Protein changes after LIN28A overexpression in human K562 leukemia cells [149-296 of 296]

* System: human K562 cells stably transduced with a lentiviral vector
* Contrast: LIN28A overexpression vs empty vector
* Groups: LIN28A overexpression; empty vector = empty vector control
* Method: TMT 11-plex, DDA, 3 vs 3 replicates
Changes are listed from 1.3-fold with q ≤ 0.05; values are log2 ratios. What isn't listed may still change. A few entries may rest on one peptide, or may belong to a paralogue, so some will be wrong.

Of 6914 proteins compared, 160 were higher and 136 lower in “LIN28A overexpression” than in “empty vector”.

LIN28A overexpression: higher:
SNCG: +0.5, 3/3 agree, q=0.0001; MFSD5: +0.5, 3/3 agree, q=0.03; AK1: +0.5, 3/3 agree, q=0.0005; QPRT: +0.5, 3/3 agree, q=0.0001; EPPK1: +0.5, 3/3 agree, q=0.0004; PTPN6: +0.5, 3/3 agree, q=0.01; ABCD1: +0.5, 3/3 agree, q=0.01; SARAF: +0.5, 3/3 agree, q=0.02; SLC25A30: +0.5, 3/3 agree, q=0.02; FIG4: +0.5, 3/3 agree, q=0.03; RELN: +0.5, 3/3 agree, q=0.006; DNAJB4: +0.5, 3/3 agree, q=0.008; CAND2: +0.5, 3/3 agree, q=0.005; FBXL20: +0.5, 3/3 agree, q=0.02; FAM83A: +0.5, 3/3 agree, q=0.009; INTS2: +0.5, 3/3 agree, q=0.02; FHIP2A: +0.5, 3/3 agree, q=0.01.
IDH2: +0.5, 3/3 agree, q=0.0003; ERMAP: +0.5, 3/3 agree, q=0.01; STARD10: +0.5, 3/3 agree, q=0.03; SCP2: +0.5, 3/3 agree, q=0.0003; BSDC1: +0.5, 3/3 agree, q=0.002; AKR1A1: +0.5, 3/3 agree, q=0.0003; ALMS1: +0.5, 3/3 agree, q=0.04; DHRS7: +0.5, 3/3 agree, q=0.002; CALR: +0.4, 3/3 agree, q=0.0003; EEIG2: +0.4, 3/3 agree, q=0.02; PRRC1: +0.4, 3/3 agree, q=0.0005; ALDH6A1: +0.4, 3/3 agree, q=0.005; DHTKD1: +0.4, 3/3 agree, q=0.02; PCYOX1: +0.4, 3/3 agree, q=0.0006; YIPF5: +0.4, 3/3 agree, q=0.002; HDGFL2: +0.4, 3/3 agree, q=0.01; D2HGDH: +0.4, 3/3 agree, q=0.03.
EML2: +0.4, 3/3 agree, q=0.007; DMTN: +0.4, 3/3 agree, q=0.04; NIPSNAP1: +0.4, 3/3 agree, q=0.0003; KSR1: +0.4, 3/3 agree, q=0.01; HACL1: +0.4, 3/3 agree, q=0.002; PXMP4: +0.4, 3/3 agree, q=0.05; SPTAN1: +0.4, 3/3 agree, q=0.0004; TMOD1: +0.4, 3/3 agree, q=0.002; COPS7B: +0.4, 3/3 agree, q=0.008; TPD52L1: +0.4, 3/3 agree, q=0.009; AGPAT1: +0.4, 3/3 agree, q=0.02; HSPA5: +0.4, 3/3 agree, q=0.0002; RUFY2: +0.4, 3/3 agree, q=0.02; ARFGAP3: +0.4, 3/3 agree, q=0.004; MFSD11: +0.4, 3/3 agree, q=0.05; MECP2: +0.4, 3/3 agree, q=0.005; ITGB5: +0.4, 3/3 agree, q=0.03.
PDIA6: +0.4, 3/3 agree, q=0.0006; SQLE: +0.4, 3/3 agree, q=0.002; SLC25A20: +0.4, 3/3 agree, q=0.0006; P4HB: +0.4, 3/3 agree, q=0.0002; CHPF2: +0.4, 3/3 agree, q=0.02; GCAT: +0.4, 3/3 agree, q=0.03; PNPLA8: +0.4, 3/3 agree, q=0.008; TJP2: +0.4, 3/3 agree, q=0.0005; PICK1: +0.4, 3/3 agree, q=0.03; ZNF280A: +0.4, 3/3 agree, q=0.03; EIF4A2: +0.4, 3/3 agree, q=0.0005; METTL25B: +0.4, 3/3 agree, q=0.04; RBM23: +0.4, 3/3 agree, q=0.02; ARL15: +0.4, 3/3 agree, q=0.05; SAR1B: +0.4, 3/3 agree, q=0.001; ME1: +0.4, 3/3 agree, q=0.004; DHCR7: +0.4, 3/3 agree, q=0.0008.
ANO10: +0.4, 3/3 agree, q=0.001; PLCD1: +0.4, 3/3 agree, q=0.004; C3: +0.4, 3/3 agree, q=0.006; ACADSB: +0.4, 3/3 agree, q=0.008; ACSM3: +0.4, 3/3 agree, q=0.001; SH3BGRL2: +0.4, 3/3 agree, q=0.02; CMAS: +0.4, 3/3 agree, q=0.0004; TFRC: +0.4, 3/3 agree, q=0.0002; HACD3: +0.4, 3/3 agree, q=0.001; GPR89A: +0.4, 3/3 agree, q=0.02; RAB4B: +0.4, 3/3 agree, q=0.04; ATP7A: +0.4, 3/3 agree, q=0.02; REEP6: +0.4, 3/3 agree, q=0.004; UFM1: +0.4, 3/3 agree, q=0.01; ERMP1: +0.4, 3/3 agree, q=0.004; MGST2: +0.4, 3/3 agree, q=0.01; MAGED2: +0.4, 3/3 agree, q=0.0004.
PDIA5: +0.4, 3/3 agree, q=0.002.

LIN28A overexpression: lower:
HK2: -0.5, 3/3 agree, q=0.0004; SLC20A1: -0.5, 3/3 agree, q=0.003; ZNHIT2: -0.5, 3/3 agree, q=0.004; SNAPIN: -0.5, 3/3 agree, q=0.01; ATOX1: -0.5, 3/3 agree, q=0.008; POLR2M: -0.5, 3/3 agree, q=0.04; CYBA: -0.5, 3/3 agree, q=0.002; VAMP8: -0.5, 3/3 agree, q=0.008; TMA7: -0.5, 3/3 agree, q=0.05; RAP1GDS1: -0.5, 3/3 agree, q=0.002; CA1: -0.5, 3/3 agree, q=0.002; POLR2L: -0.5, 3/3 agree, q=0.003; SMAP2: -0.4, 3/3 agree, q=0.002; DOCK2: -0.4, 3/3 agree, q=0.002.
JPT2: -0.4, 3/3 agree, q=0.002; NDUFA2: -0.4, 3/3 agree, q=0.0005; CELF2: -0.4, 3/3 agree, q=0.002; MIX23: -0.4, 3/3 agree, q=0.02; NDUFV3: -0.4, 3/3 agree, q=0.02; NDUFA7: -0.4, 3/3 agree, q=0.008; GCA: -0.4, 3/3 agree, q=0.04; PSME3IP1: -0.4, 3/3 agree, q=0.002; EGLN1: -0.4, 3/3 agree, q=0.005; GAGE7: -0.4, 3/3 agree, q=0.001; MAGEB2: -0.4, 3/3 agree, q=0.0005; ZNF239: -0.4, 3/3 agree, q=0.04; SPAG7: -0.4, 3/3 agree, q=0.01; PHF19: -0.4, 3/3 agree, q=0.03.
ATP5ME: -0.4, 3/3 agree, q=0.01; S100A11: -0.4, 3/3 agree, q=0.005; NAV1: -0.4, 3/3 agree, q=0.02; AHNAK: -0.4, 3/3 agree, q=0.0003; RPRD1A: -0.4, 3/3 agree, q=0.01; MIEF1: -0.4, 3/3 agree, q=0.004; CCDC86: -0.4, 3/3 agree, q=0.0004; PHF6: -0.4, 3/3 agree, q=0.002; CETN3: -0.4, 3/3 agree, q=0.02; TIMM9: -0.4, 3/3 agree, q=0.04; STXBP5: -0.4, 3/3 agree, q=0.01; VIM: -0.4, 3/3 agree, q=0.0002; MMAB: -0.4, 3/3 agree, q=0.002; CA13: -0.4, 3/3 agree, q=0.03.
AK6: -0.4, 3/3 agree, q=0.002; ATXN7L3B: -0.4, 3/3 agree, q=0.04; TSR3: -0.4, 3/3 agree, q=0.02; DESI1: -0.4, 3/3 agree, q=0.006; ENY2: -0.4, 3/3 agree, q=0.01; L3HYPDH: -0.4, 3/3 agree, q=0.007; LTV1: -0.4, 3/3 agree, q=0.001; SLC43A3: -0.4, 3/3 agree, q=0.05; DHFR: -0.4, 3/3 agree, q=0.002; MT-CO2: -0.4, 3/3 agree, q=0.0005; NOB1: -0.4, 3/3 agree, q=0.0003; TFB1M: -0.4, 3/3 agree, q=0.002; TNFRSF8: -0.4, 3/3 agree, q=0.003; TIMM8B: -0.4, 3/3 agree, q=0.02.
EDF1: -0.4, 3/3 agree, q=0.003; RPS29: -0.4, 3/3 agree, q=0.01; VWA5A: -0.4, 3/3 agree, q=0.004; SAMSN1: -0.4, 3/3 agree, q=0.002; METAP2: -0.4, 3/3 agree, q=0.001; COA7: -0.4, 3/3 agree, q=0.01.